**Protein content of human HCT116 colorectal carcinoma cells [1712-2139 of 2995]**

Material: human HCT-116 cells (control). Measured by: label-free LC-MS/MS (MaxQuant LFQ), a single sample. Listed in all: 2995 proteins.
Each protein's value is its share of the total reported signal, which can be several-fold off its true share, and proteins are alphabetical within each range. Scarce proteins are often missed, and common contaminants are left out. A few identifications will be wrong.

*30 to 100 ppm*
• Alanyl-tRNA editing protein Aarsd1 (AARSD1) [Q9BTE6]
• AMP deaminase 2 (AMPD2) [Q01433]
• AP-2 complex subunit sigma (AP2S1) [P53680]
• AP-3 complex subunit mu-1 (AP3M1/AP3M2) [Q9Y2T2]
• ADP-ribosylation factor 6 (ARF6) [P62330]
• ADP-ribosylation factor GTPase-activating protein 1 (ARFGAP1) [Q8N6T3]
• Rho guanine nucleotide exchange factor 1 (ARHGEF1) [Q92888]
• Rho guanine nucleotide exchange factor 2 (ARHGEF2) [Q92974]
• ADP-ribosylation factor-like protein 1 (ARL1) [P40616]
• Actin-related protein 2/3 complex subunit 1A (ARPC1A) [Q92747]
• Ubiquitin-like-conjugating enzyme ATG3 (ATG3) [Q9NT62]
• V-type proton ATPase subunit E 1 (ATP6V1E1/ATP6V1E2) [P36543]
• V-type proton ATPase subunit G 1 (ATP6V1G1/ATP6V1G2) [O75348]
• Pre-mRNA-splicing factor SPF27 (BCAS2) [O75934]
• Polycomb complex protein BMI-1 (BMI1) [P35226]
• Ester hydrolase C11orf54 (C11orf54) [Q9H0W9]
• UPF0696 protein C11orf68 (C11orf68) [Q9H3H3]
• Calcium-regulated heat-stable protein 1 (CARHSP1) [Q9Y2V2]
• Core-binding factor subunit beta (CBFB) [Q13951]
• CUB domain-containing protein 1 (CDCP1) [Q9H5V8]
• Cadherin-3 (CDH3) [P22223]
• Cyclin-dependent kinase 4 (CDK4) [P11802]
• Cofilin-2 (CFL2) [Q9Y281]
• Cytosolic iron-sulfur assembly component 2B (CIAO2B) [Q9Y3D0]
• Clusterin (CLU) [P10909]
• Cytochrome c oxidase assembly factor 4 homolog, mitochondrial (COA4) [Q9NYJ1]
• Cytochrome c oxidase assembly factor 6 homolog (COA6) [Q5JTJ3]
• Cullin-4A (CUL4A) [Q13619]
• Dolichyl-diphosphooligosaccharide--protein glycosyltransferase subunit DAD1 (DAD1) [P61803]
• DDB1- and CUL4-associated factor 7 (DCAF7) [P61962]
• Discoidin, CUB and LCCL domain-containing protein 2 (DCBLD2) [Q96PD2]
• Dihydrofolate reductase (DHFR/DHFR2) [P00374]
• DnaJ homolog subfamily A member 3, mitochondrial (DNAJA3) [Q96EY1]
• DnaJ homolog subfamily C member 2 (DNAJC2) [Q99543]
• Deoxyhypusine hydroxylase (DOHH) [Q9BU89]
• Probable RNA-binding protein EIF1AD (EIF1AD) [Q8N9N8]
• Translation initiation factor eIF2B subunit beta (EIF2B2) [P49770]
• Epidermal growth factor receptor substrate 15-like 1 (EPS15L1) [Q9UBC2]
• ERBB receptor feedback inhibitor 1 (ERRFI1) [Q9UJM3]
• Persulfide dioxygenase ETHE1, mitochondrial (ETHE1) [O95571]
• Exosome complex component CSL4 (EXOSC1) [Q9Y3B2]
• Exosome complex component RRP4 (EXOSC2) [Q13868]
• Exosome complex component MTR3 (EXOSC6) [Q5RKV6]
• Junctional adhesion molecule A (F11R) [Q9Y624]
• Pre-mRNA 3'-end-processing factor FIP1 (FIP1L1) [Q6UN15]
• Ferritin heavy chain (FTH1) [P02794]
• Galactokinase (GALK1) [P51570]
• Guanidinoacetate N-methyltransferase (GAMT) [Q14353]
• GTPase-activating protein and VPS9 domain-containing protein 1 (GAPVD1) [Q14C86]
• Transcriptional repressor p66-alpha (GATAD2A) [Q86YP4]
• Gamma-glutamyl hydrolase (GGH) [Q92820]
• PDZ domain-containing protein GIPC1 (GIPC1/GIPC3) [O14908]
• Glutaredoxin-3 (GLRX3) [O76003]
• G patch domain-containing protein 4 (GPATCH4) [Q5T3I0]
• Glutathione peroxidase 1 (GPX1) [P07203]
• Hydroxyacyl-coenzyme A dehydrogenase, mitochondrial (HADH) [Q16836]
• 5'-deoxynucleotidase HDDC2 (HDDC2) [Q7Z4H3]
• Haloacid dehalogenase-like hydrolase domain-containing 5 (HDHD5) [Q9BXW7]
• Heme-binding protein 2 (HEBP2) [Q9Y5Z4]
• Protein HGH1 homolog (HGH1) [Q9BTY7]
• Signal peptide peptidase (HM13) [Q8TCT9]
• Heme oxygenase 2 (HMOX2) [P30519]
• Heterogeneous nuclear ribonucleoprotein L-like (HNRNPLL) [Q8WVV9]
• Protein HTATIP2 (HTATIP2) [Q9BUP3]
• U3 small nucleolar ribonucleoprotein protein IMP4 (IMP4) [Q96G21]
• Inverted formin-2 (INF2) [Q27J81]
• Inositol 1,4,5-trisphosphate-gated calcium channel ITPR3 (ITPR3/ITPR1) [Q14573]
• Lysine-specific histone demethylase 1A (KDM1A) [O60341]
• DNA/RNA-binding protein KIN17 (KIN) [O60870]
• Ragulator complex protein LAMTOR5 (LAMTOR5) [O43504]
• Protein LSM14 homolog A (LSM14A) [Q8ND56]
• U6 snRNA-associated Sm-like protein LSm3 (LSM3) [P62310]
• Core histone macro-H2A.2 (MACROH2A2) [Q9P0M6]
• Protein MAK16 homolog (MAK16) [Q9BXY0]
• Dual specificity mitogen-activated protein kinase kinase 3 (MAP2K3/MAP2K6) [P46734]
• Microtubule-associated protein RP/EB family member 2 (MAPRE2) [Q15555]
• Mediator of DNA damage checkpoint protein 1 (MDC1) [Q14676]
• LRP chaperone MESD (MESD) [Q14696]
• Microfibrillar-associated protein 1 (MFAP1) [P55081]
• MOB kinase activator 1A (MOB1A) [Q9H8S9]
• U3 small nucleolar ribonucleoprotein protein MPP10 (MPHOSPH10) [O00566]
• Large ribosomal subunit protein uL1m (MRPL1) [Q9BYD6]
• Large ribosomal subunit protein uL11m (MRPL11) [Q9Y3B7]
• Large ribosomal subunit protein uL13m (MRPL13) [Q9BYD1]
• Large ribosomal subunit protein uL16m (MRPL16) [Q9NX20]
• Large ribosomal subunit protein mL37 (MRPL37) [Q9BZE1]
• Large ribosomal subunit protein mL46 (MRPL46) [Q9H2W6]
• Large ribosomal subunit protein mL53 (MRPL53) [Q96EL3]
• Small ribosomal subunit protein uS17m (MRPS17) [Q9Y2R5]
• Large ribosomal subunit protein mL65 (MRPS30) [Q9NP92]
• Small ribosomal subunit protein mS34 (MRPS34) [P82930]
• Small ribosomal subunit protein uS9m (MRPS9) [P82933]
• c-Myc-binding protein (MYCBP) [Q99417]
• Nuclear receptor coactivator 5 (NCOA5) [Q9HCD5]
• Protein NDRG3 (NDRG3) [Q9UGV2]
• NADH dehydrogenase [ubiquinone] 1 alpha subcomplex subunit 10, mitochondrial (NDUFA10) [O95299]
• NADH dehydrogenase [ubiquinone] iron-sulfur protein 6, mitochondrial (NDUFS6) [O75380]
• NADH dehydrogenase [ubiquinone] flavoprotein 3, mitochondrial (NDUFV3) [P56181]
• Cysteine desulfurase (NFS1) [Q9Y697]
• NIF3-like protein 1 (NIF3L1) [Q9GZT8]
• Notchless protein homolog 1 (NLE1) [Q9NVX2]
• Nucleolar complex protein 4 homolog (NOC4L) [Q9BVI4]
• 5'-nucleotidase domain-containing protein 1 (NT5DC1) [Q5TFE4]
• Bis(5'-nucleosyl)-tetraphosphatase [asymmetrical] (NUDT2) [P50583]
• FMR1-interacting protein NUFIP2 (NUFIP2) [Q7Z417]
• Nuclear pore membrane glycoprotein 210 (NUP210) [Q8TEM1]
• Nucleoporin p54 (NUP54) [Q7Z3B4]
• Opioid growth factor receptor (OGFR) [Q9NZT2]
• PRKC apoptosis WT1 regulator protein (PAWR) [Q96IZ0]
• PCI domain-containing protein 2 (PCID2) [Q5JVF3]
• PHD finger protein 6 (PHF6) [Q8IWS0]
• Multifunctional procollagen lysine hydroxylase and glycosyltransferase LH3 (PLOD3) [O60568]
• DNA-directed RNA polymerases I, II, and III subunit RPABC4 (POLR2K) [P53803]
• Phosphopantothenate--cysteine ligase (PPCS) [Q9HAB8]
• Peptidyl-prolyl cis-trans isomerase E (PPIE) [Q9UNP9]
• Peptidyl-prolyl cis-trans isomerase H (PPIH) [O43447]
• Protein phosphatase inhibitor 2 (PPP1R2/PPP1R2B) [P41236]
• Neurabin-2 (PPP1R9B) [Q96SB3]
• Serine/threonine-protein phosphatase 2A 56 kDa regulatory subunit delta isoform (PPP2R5D) [Q14738]
• Calcineurin subunit B type 1 (PPP3R1) [P63098]
• Serine/threonine-protein phosphatase 4 regulatory subunit 2 (PPP4R2) [Q9NY27]
• U4/U6 small nuclear ribonucleoprotein Prp3 (PRPF3) [O43395]
• Partner of Y14 and mago (PYM1) [Q9BRP8]
• Ras-related protein Rab-13 (RAB13) [P51153]
• Rab3 GTPase-activating protein catalytic subunit (RAB3GAP1) [Q15042]
• Pre-mRNA-splicing factor RBM22 (RBM22) [Q9NW64]
• Retinol-binding protein 1 (RBP1) [P09455]
• E3 ubiquitin-protein ligase RNF126 (RNF126) [Q9BV68]
• E3 ubiquitin-protein ligase RING2 (RNF2) [Q99496]
• E3 ubiquitin-protein ligase BRE1A (RNF20) [Q5VTR2]
• Ras suppressor protein 1 (RSU1) [Q15404]
• RUN and FYVE domain-containing protein 1 (RUFY1/RUFY2) [Q96T51]
• Protein SCO1 homolog, mitochondrial (SCO1) [O75880]
• Protein transport protein Sec61 subunit alpha isoform 1 (SEC61A1/SEC61A2) [P61619]
• Nucleoporin SEH1 (SEH1L) [Q96EE3]
• Septin-10 (SEPTIN10) [Q9P0V9]
• Mitochondrial dicarboxylate carrier (SLC25A10) [Q9UBX3]
• Mitochondrial glutamate carrier 1 (SLC25A22) [Q9H936]
• SWI/SNF-related matrix-associated actin-dependent regulator of chromatin subfamily D member 2 (SMARCD2/SMARCD3) [Q92925]
• Serine/arginine-rich splicing factor 10 (SRSF10/SRSF12) [O75494]
• Suppressor of tumorigenicity 14 protein (ST14) [Q9Y5Y6]
• Dolichyl-diphosphooligosaccharide--protein glycosyltransferase subunit STT3B (STT3B) [Q8TCJ2]
• Succinate--CoA ligase [ADP-forming] subunit beta, mitochondrial (SUCLA2) [Q9P2R7]
• Transcription elongation factor SPT4 (SUPT4H1) [P63272]
• Synaptophysin-like protein 1 (SYPL1) [Q16563]
• Transforming acidic coiled-coil-containing protein 3 (TACC3) [Q9Y6A5]
• Tubulin-specific chaperone D (TBCD) [Q9BTW9]
• Telomeric repeat-binding factor 2-interacting protein 1 (TERF2IP) [Q9NYB0]
• Protein timeless homolog (TIMELESS) [Q9UNS1]
• Mitochondrial import inner membrane translocase subunit TIM50 (TIMM50) [Q3ZCQ8]
• Mitochondrial import inner membrane translocase subunit Tim9 (TIMM9) [Q9Y5J7]
• TIP41-like protein (TIPRL) [O75663]
• Translation machinery-associated protein 16 (TMA16) [Q96EY4]
• E3 ubiquitin-protein ligase TRIM47 (TRIM47) [Q96LD4]
• Telomerase RNA component interacting RNase (TRIR) [Q9BQ61]
• Elongation factor Ts, mitochondrial (TSFM) [P43897]
• Ubiquitin-associated protein 2 (UBAP2) [Q5T6F2]
• Ubiquitin-conjugating enzyme E2 E3 (UBE2E3/UBE2E2/UBE2E1) [Q969T4]
• Uroporphyrinogen decarboxylase (UROD) [P06132]
• Ubiquitin carboxyl-terminal hydrolase 15 (USP15) [Q9Y4E8]
• U3 small nucleolar RNA-associated protein 4 homolog (UTP4) [Q969X6]
• WD repeat-containing protein 46 (WDR46) [O15213]
• WD repeat-containing protein 82 (WDR82) [Q6UXN9]
• ATPase WRNIP1 (WRNIP1) [Q96S55]
• Exportin-7 (XPO7) [Q9UIA9]
• Tyrosine-protein kinase Yes (YES1) [P07947]
• Zinc finger CCCH domain-containing protein 15 (ZC3H15) [Q8WU90]

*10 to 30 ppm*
• Costars family protein ABRACL (ABRACL) [Q9P1F3]
• Acylphosphatase-1 (ACYP1) [P07311]
• Disintegrin and metalloproteinase domain-containing protein 10 (ADAM10) [O14672]
• A-kinase anchor protein 8 (AKAP8) [O43823]
• CD166 antigen (ALCAM) [Q13740]
• Aldehyde dehydrogenase family 3 member A2 (ALDH3A2) [P51648]
• Anaphase-promoting complex subunit 7 (ANAPC7) [Q9UJX3]
• Ankyrin repeat and KH domain-containing protein 1 (ANKHD1) [Q8IWZ3]
• Anillin (ANLN) [Q9NQW6]
• AP-1 complex subunit mu-2 (AP1M2) [Q9Y6Q5]
• AP-2 complex subunit alpha-2 (AP2A2) [O94973]
• AP-3 complex subunit beta-1 (AP3B1/AP3B2) [O00203]
• Rho GTPase-activating protein 17 (ARHGAP17) [Q68EM7]
• E3 ubiquitin-protein ligase ARIH1 (ARIH1) [Q9Y4X5]
• ADP-ribosylation factor-like protein 6-interacting protein 1 (ARL6IP1) [Q15041]
• Armadillo repeat-containing protein 6 (ARMC6) [Q6NXE6]
• cAMP-regulated phosphoprotein 19 (ARPP19) [P56211]
• Argininosuccinate synthase (ASS1) [P00966]
• ATPase family AAA domain-containing protein 3B (ATAD3B) [Q5T9A4]
• V-type proton ATPase 116 kDa subunit a 1 (ATP6V0A1) [Q93050]
• V-type proton ATPase subunit d 1 (ATP6V0D1) [P61421]
• V-type proton ATPase subunit F (ATP6V1F) [Q16864]
• Ataxin-2 (ATXN2) [Q99700]
• Beta-2-microglobulin (B2M) [P61769]
• Bargin (BARGIN/SH3BP1) [Q6ZT62]
• BH3-interacting domain death agonist (BID) [P55957]
• Myc box-dependent-interacting protein 1 (BIN1) [O00499]
• Complement C3 (C3) [P01024]
• UPF0488 protein C8orf33 (C8orf33) [Q9H7E9]
• Splicing factor C9orf78 (C9orf78) [Q9NZ63]
• Caspase-3 (CASP3) [P42574]
• Caspase-7 (CASP7) [P55210]
• Cyclin-T1 (CCNT1) [O60563]
• Cyclin-dependent kinase 11A (CDK11A/CDK11B) [Q9UQ88]
• Centromere protein F (CENPF) [P49454]
• Mitochondrial intermembrane space import and assembly protein 40 (CHCHD4) [Q8N4Q1]
• Charged multivesicular body protein 2a (CHMP2A) [O43633]
• Charged multivesicular body protein 5 (CHMP5) [Q9NZZ3]
• Calcineurin B homologous protein 1 (CHP1) [Q99653]
• CDGSH iron-sulfur domain-containing protein 2 (CISD2) [Q8N5K1]
• Cyclin-dependent kinases regulatory subunit 2 (CKS2) [P33552]
• Mitochondrial disaggregase (CLPB) [Q9H078]
• ATP-dependent Clp protease proteolytic subunit, mitochondrial (CLPP) [Q16740]
• Clathrin light chain B (CLTB) [P09497]
• COP9 signalosome complex subunit 6 (COPS6) [Q7L5N1]
• Cysteine-rich protein 2 (CRIP2) [P52943]
• Tyrosine-protein kinase CSK (CSK/MATK) [P41240]
• Cleavage stimulation factor subunit 3 (CSTF3) [Q12996]
• RNA polymerase-associated protein CTR9 homolog (CTR9) [Q6PD62]
• Cullin-2 (CUL2) [Q13617]
• Cullin-4B (CUL4B) [Q13620]
• Protein CutA (CUTA) [O60888]
• Copper homeostasis protein cutC homolog (CUTC) [Q9NTM9]
• Spliceosome-associated protein CWC27 homolog (CWC27) [Q6UX04]
• CWF19-like protein 1 (CWF19L1) [Q69YN2]
• Lariat debranching enzyme (DBR1) [Q9UK59]
• Deoxycytidine kinase (DCK) [P27707]
• m7GpppX diphosphatase (DCPS) [Q96C86]
• Deoxycytidylate deaminase (DCTD) [P32321]
• Dynactin subunit 3 (DCTN3) [O75935]
• Dynactin subunit 4 (DCTN4) [Q9UJW0]
• N(G),N(G)-dimethylarginine dimethylaminohydrolase 1 (DDAH1) [O94760]
• Probable ATP-dependent RNA helicase DDX10 (DDX10) [Q13206]
• Deoxyhypusine synthase (DHPS) [P49366]
• Dehydrogenase/reductase SDR family member 7 (DHRS7) [Q9Y394]
• Dr1-associated corepressor (DRAP1) [Q14919]
• Dual specificity protein phosphatase 3 (DUSP3) [P51452]
• Enoyl-CoA delta isomerase 2 (ECI2) [O75521]
• Enhancer of mRNA-decapping protein 3 (EDC3) [Q96F86]
• Translation initiation factor eIF2B subunit gamma (EIF2B3) [Q9NR50]
• ER membrane protein complex subunit 2 (EMC2) [Q15006]
• Enolase-phosphatase E1 (ENOPH1) [Q9UHY7]
• GTPase Era, mitochondrial (ERAL1) [O75616]
• Endoplasmic reticulum-Golgi intermediate compartment protein 1 (ERGIC1) [Q969X5]
• Extended synaptotagmin-2 (ESYT2) [A0FGR8]
• Exosome complex component RRP40 (EXOSC3) [Q9NQT5]
• Exosome complex component RRP45 (EXOSC9) [Q06265]
• Oxaloacetate tautomerase FAHD1, mitochondrial (FAHD1) [Q6P587]
• Fanconi anemia group I protein (FANCI) [Q9NVI1]
• F-box only protein 2 (FBXO2) [Q9UK22]
• GRB10-interacting GYF protein 2 (GIGYF2) [Q6Y7W6]
• Glutaredoxin-related protein 5, mitochondrial (GLRX5) [Q86SX6]
• Glia maturation factor beta (GMFB/GMFG) [P60983]
• Mannose-1-phosphate guanylyltransferase regulatory subunit alpha (GMPPA) [Q96IJ6]
• GMP reductase 2 (GMPR2) [Q9P2T1]
• Guanine nucleotide-binding protein G(i) subunit alpha-1 (GNAI1) [P63096]
• Guanine nucleotide-binding protein-like 1 (GNL1) [P36915]
• N-acetylglucosamine-6-sulfatase (GNS) [P15586]
• G-patch domain and KOW motifs-containing protein (GPKOW) [Q92917]
• Glycogen synthase kinase-3 beta (GSK3B) [P49841]
• Gelsolin (GSN) [P06396]
• General transcription factor 3C polypeptide 2 (GTF3C2) [Q8WUA4]
• Very-long-chain (3R)-3-hydroxyacyl-CoA dehydratase 3 (HACD3) [Q9P035]
• Hydroxyacylglutathione hydrolase, mitochondrial (HAGH) [Q16775]
• Hydroxymethylglutaryl-CoA lyase, mitochondrial (HMGCL) [P35914]
• Non-histone chromosomal protein HMG-14 (HMGN1) [P05114]
• High mobility group nucleosome-binding domain-containing protein 5 (HMGN5) [P82970]
• Heat shock 70 kDa protein 14 (HSPA14) [Q0VDF9]
• Isocitrate dehydrogenase [NAD] subunit gamma, mitochondrial (IDH3G) [P51553]
• U3 small nucleolar ribonucleoprotein protein IMP3 (IMP3) [Q9NV31]
• Integrin alpha-2 (ITGA2) [P17301]
• Kinesin-like protein KIF21A (KIF21A/KIF27/KIF7) [Q7Z4S6]
• KIF-binding protein (KIFBP) [Q96EK5]
• Kinesin light chain 2 (KLC2) [Q9H0B6]
• Protein KRI1 homolog (KRI1) [Q8N9T8]
• Ragulator complex protein LAMTOR1 (LAMTOR1) [Q6IAA8]
• Lipoma-preferred partner (LPP) [Q93052]
• Leucine zipper protein 1 (LUZP1) [Q86V48]
• Leucine zipper transcription factor-like protein 1 (LZTFL1) [Q9NQ48]
• Melanoma-associated antigen D2 (MAGED2/TRO/MAGED1) [Q9UNF1]
• Mucosa-associated lymphoid tissue lymphoma translocation protein 1 (MALT1) [Q9UDY8]
• Microtubule-associated protein tau (MAPT) [P10636]
• Methylcrotonoyl-CoA carboxylase beta chain, mitochondrial (MCCC2) [Q9HCC0]
• Mitochondrial genome maintenance exonuclease 1 (MGME1) [Q9BQP7]
• ER membrane protein complex subunit 5 (MMGT1) [Q8N4V1]
• Mannosyl-oligosaccharide glucosidase (MOGS) [Q13724]
• Large ribosomal subunit protein uL10m (MRPL10) [Q7Z7H8]
• Large ribosomal subunit protein bL19m (MRPL19) [P49406]
• Large ribosomal subunit protein uL3m (MRPL3) [P09001]
• Large ribosomal subunit protein mL45 (MRPL45) [Q9BRJ2]
• Small ribosomal subunit protein mS25 (MRPS25) [P82663]
• Small ribosomal subunit protein mS31 (MRPS31) [Q92665]
• Small ribosomal subunit protein uS5m (MRPS5) [P82675]
• Ribosome-recycling factor, mitochondrial (MRRF) [Q96E11]
• DNA mismatch repair protein Msh6 (MSH6) [P52701]
• N-alpha-acetyltransferase 25, NatB auxiliary subunit (NAA25) [Q14CX7]
• Gamma-soluble NSF attachment protein (NAPG) [Q99747]
• Condensin complex subunit 3 (NCAPG) [Q9BPX3]
• Condensin complex subunit 2 (NCAPH) [Q15003]
• Nck-associated protein 1 (NCKAP1) [Q9Y2A7]
• NADH dehydrogenase [ubiquinone] 1 alpha subcomplex subunit 13 (NDUFA13) [Q9P0J0]
• NADH dehydrogenase [ubiquinone] 1 alpha subcomplex subunit 7 (NDUFA7) [O95182]
• NADH dehydrogenase [ubiquinone] 1 alpha subcomplex assembly factor 2 (NDUFAF2) [Q8N183]
• NADH dehydrogenase [ubiquinone] 1 beta subcomplex subunit 4 (NDUFB4) [O95168]
• NADH dehydrogenase [ubiquinone] iron-sulfur protein 2, mitochondrial (NDUFS2) [O75306]
• NADH dehydrogenase [ubiquinone] iron-sulfur protein 7, mitochondrial (NDUFS7) [O75251]
• NADH dehydrogenase [ubiquinone] flavoprotein 1, mitochondrial (NDUFV1) [P49821]
• Nuclear factor NF-kappa-B p105 subunit (NFKB1) [P19838]
• NFU1 iron-sulfur cluster scaffold homolog, mitochondrial (NFU1) [Q9UMS0]
• Nucleolar protein 11 (NOL11) [Q9H8H0]
• U3 small nucleolar RNA-associated protein NOL7 (NOL7) [Q9UMY1]
• Nucleolar protein 14 (NOP14) [P78316]
• GTPase NRas (NRAS/HRAS) [P01111]
• Nuclear receptor-binding protein (NRBP1) [Q9UHY1]
• Cytosolic Fe-S cluster assembly factor NUBP1 (NUBP1) [P53384]
• NudC domain-containing protein 2 (NUDCD2) [Q8WVJ2]
• ADP-ribose pyrophosphatase, mitochondrial (NUDT9) [Q9BW91]
• Nuclear pore complex protein Nup160 (NUP160) [Q12769]
• Nucleoporin NUP188 (NUP188) [Q5SRE5]
• Nuclear pore complex protein Nup85 (NUP85) [Q9BW27]
• Nuclear RNA export factor 1 (NXF1) [Q9UBU9]
• Nucleoredoxin (NXN) [Q6DKJ4]
• Deubiquitinase OTUD6B (OTUD6B) [Q8N6M0]
• Serine/threonine-protein kinase OSR1 (OXSR1) [O95747]
• RNA polymerase II-associated factor 1 homolog (PAF1) [Q8N7H5]
• p21-activated protein kinase-interacting protein 1 (PAK1IP1) [Q9NWT1]
• Poly(A) polymerase alpha (PAPOLA/PAPOLB/PAPOLG) [P51003]
• Alpha-parvin (PARVA/PARVB) [Q9NVD7]
• Phosphoenolpyruvate carboxykinase [GTP], mitochondrial (PCK2/PCK1) [Q16822]
• Pericentriolar material 1 protein (PCM1) [Q15154]
• Prenylcysteine oxidase 1 (PCYOX1) [Q9UHG3]
• Choline-phosphate cytidylyltransferase A (PCYT1A/PCYT1B) [P49585]
• Programmed cell death protein 2-like (PDCD2L) [Q9BRP1]
• Protein disulfide-isomerase A6 (PDIA6) [Q15084]
• Protein pelota homolog (PELO) [Q9BRX2]
• Proline-, glutamic acid- and leucine-rich protein 1 (PELP1) [Q8IZL8]
• Prefoldin subunit 4 (PFDN4) [Q9NQP4]
• PIH1 domain-containing protein 1 (PIH1D1) [Q9NWS0]
• Phosphatidylinositol 5-phosphate 4-kinase type-2 beta (PIP4K2B) [P78356]
• Xaa-Arg dipeptidase (PM20D2) [Q8IYS1]
• GDP-fucose protein O-fucosyltransferase 1 (POFUT1) [Q9H488]
• DNA polymerase delta catalytic subunit (POLD1) [P28340]
• DNA-directed RNA polymerase I subunit RPA49 (POLR1E) [Q9GZS1]
• DNA-directed RNA polymerase II subunit RPB1 (POLR2A) [P24928]
• DNA-directed RNA polymerases I, II, and III subunit RPABC1 (POLR2E) [P19388]
• Protein phosphatase 1 regulatory subunit 12A (PPP1R12A) [O14974]
• Serine/threonine-protein phosphatase 6 catalytic subunit (PPP6C) [O00743]
• Lysosomal Pro-X carboxypeptidase (PRCP) [P42785]
• 5'-AMP-activated protein kinase catalytic subunit alpha-1 (PRKAA1) [Q13131]
• cAMP-dependent protein kinase catalytic subunit alpha (PRKACA) [P17612]
• Pre-mRNA-splicing factor 38A (PRPF38A) [Q8NAV1]
• Polypyrimidine tract-binding protein 3 (PTBP3) [O95758]
• N-acetyltaurine hydrolase (PTER) [Q96BW5]
• Focal adhesion kinase 1 (PTK2) [Q05397]
• Putative peptidyl-tRNA hydrolase PTRHD1 (PTRHD1) [Q6GMV3]
• Pumilio homolog 3 (PUM3) [Q15397]
• Periodic tryptophan protein 1 homolog (PWP1) [Q13610]
• Pyrroline-5-carboxylate reductase 3 (PYCR3) [Q53H96]
• Ras-related protein Rab-10 (RAB10) [P61026]
• Ras-related protein Rab-18 (RAB18) [Q9NP72]
• Geranylgeranyl transferase type-2 subunit beta (RABGGTB) [P53611]
• Rab-like protein 6 (RABL6) [Q3YEC7]
• Ras-related protein Ral-A (RALA) [P11233]
• Ran-binding protein 9 (RANBP9) [Q96S59]
• Ribonucleoprotein PTB-binding 1 (RAVER1) [Q8IY67]
• RNA-binding protein 28 (RBM28) [Q9NW13]
• RNA 3'-terminal phosphate cyclase-like protein (RCL1) [Q9Y2P8]
• RalBP1-associated Eps domain-containing protein 1 (REPS1) [Q96D71]
• Replication factor C subunit 3 (RFC3) [P40938]
• Serine/threonine-protein kinase RIO2 (RIOK2) [Q9BVS4]
• RNA ligase 1 (RLIG1) [Q8N999]
• mRNA cap guanine-N(7) methyltransferase (RNMT) [O43148]
• Rho-associated protein kinase 2 (ROCK2) [O75116]
• RNA polymerase II-associated protein 3 (RPAP3) [Q9H6T3]
• Ribosomal protein uL30-like (RPL7L1) [Q6DKI1]
• Regulation of nuclear pre-mRNA domain-containing protein 1B (RPRD1B) [Q9NQG5]
• Ras-related protein R-Ras2 (RRAS2) [P62070]
• Reticulon-3 (RTN3) [O95197]
• Stearoyl-CoA desaturase (SCD) [O00767]
• Protein SDA1 homolog (SDAD1) [Q9NVU7]
• Protein transport protein Sec24B (SEC24B) [O95487]
• Selenide, water dikinase 1 (SEPHS1) [P49903]
• SH3 domain-containing kinase-binding protein 1 (SH3KBP1) [Q96B97]
• Sedoheptulokinase (SHPK) [Q9UHJ6]
• Kanadaptin (SLC4A1AP) [Q9BWU0]
• STE20-like serine/threonine-protein kinase (SLK) [Q9H2G2]
• SWI/SNF-related matrix-associated actin-dependent regulator of chromatin subfamily B member 1 (SMARCB1) [Q12824]
• SWI/SNF-related matrix-associated actin-dependent regulator of chromatin subfamily E member 1 (SMARCE1) [Q969G3]
• Synaptosomal-associated protein 29 (SNAP29) [O95721]
• Gamma-synuclein (SNCG) [O76070]
• Nuclear autoantigen Sp-100 (SP100) [P23497]
• Signal peptidase complex subunit 2 (SPCS2) [Q15005]
• Kunitz-type protease inhibitor 2 (SPINT2) [O43291]
• Protein sprouty homolog 4 (SPRY4) [Q9C004]
• Signal recognition particle subunit SRP54 (SRP54) [P61011]
• Striatin-3 (STRN3) [Q13033]
• Syntaxin-12 (STX12) [Q86Y82]
• Syntaxin-7 (STX7) [O15400]
• SURP and G-patch domain-containing protein 2 (SUGP2) [Q8IX01]
• Inactive C-alpha-formylglycine-generating enzyme 2 (SUMF2) [Q8NBJ7]
• Surfeit locus protein 2 (SURF2) [Q15527]
• Synaptogyrin-2 (SYNGR2) [O43760]
• SUZ RNA-binding domain-containing (SZRD1) [Q7Z422]
• Translational activator of cytochrome c oxidase 1 (TACO1) [Q9BSH4]
• TBC1 domain family member 15 (TBC1D15) [Q8TC07]
• Transducin beta-like protein 2 (TBL2) [Q9Y4P3]
• Dimethyladenosine transferase 2, mitochondrial (TFB2M) [Q9H5Q4]
• Alpha-globin transcription factor CP2 (TFCP2) [Q12800]
• tRNA (guanine(6)-N(2))-methyltransferase THUMP3 (THUMPD3) [Q9BV44]
• Fructose-2,6-bisphosphatase TIGAR (TIGAR) [Q9NQ88]
• Mitochondrial import inner membrane translocase subunit Tim8 B (TIMM8B) [Q9Y5J9]
• Transmembrane protein 33 (TMEM33) [P57088]
• Mitochondrial import receptor subunit TOM5 homolog (TOMM5) [Q8N4H5]
• Torsin-1A-interacting protein 2 (TOR1AIP2) [Q8NFQ8]
• Translin-associated protein X (TSNAX) [Q99598]
• Tetraspanin-6 (TSPAN6) [O43657]
• Thiosulfate sulfurtransferase (TST) [Q16762]
• Tetratricopeptide repeat protein 4 (TTC4) [O95801]
• Ubiquitin-like protein 4A (UBL4A) [P11441]
• Ubiquitin carboxyl-terminal hydrolase 11 (USP11) [P51784]
• Something about silencing protein 10 (UTP3) [Q9NQZ2]
• Guanine nucleotide exchange factor VAV2 (VAV2) [P52735]
• Vacuolar protein sorting-associated protein 28 homolog (VPS28) [Q9UK41]
• Actin nucleation-promoting factor WASL (WASL) [O00401]
• Protein wntless homolog (WLS) [Q5T9L3]
• DNA repair protein XRCC1 (XRCC1) [P18887]
• YLP motif-containing protein 1 (YLPM1) [P49750]
• Zinc finger CCCH domain-containing protein 11A (ZC3H11A) [O75152]
• AN1-type zinc finger protein 1 (ZFAND1) [Q8TCF1]
• Cytoplasmic 60S subunit biogenesis factor ZNF622 (ZNF622) [Q969S3]
• Centromere/kinetochore protein zw10 homolog (ZW10) [O43264]